## ElaC ribonuclease Z 2 (ELAC2), Bos taurus [E1BDK7]

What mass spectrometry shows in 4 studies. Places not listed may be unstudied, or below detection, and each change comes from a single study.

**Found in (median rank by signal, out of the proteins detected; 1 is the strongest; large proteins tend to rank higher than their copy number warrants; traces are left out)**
myoblasts: no. 2000 of 4800 (1 study)
MDBK cells (Bos taurus with Caprine alphaherpesvirus 1): no. 1600 of 3100 (1 study)
MDBK cells: no. 1700 of 3100 (1 study)
submandibular gland: no. 2000 of 3100 (1 study)
kidney: no. 3000 of 5200 (1 study)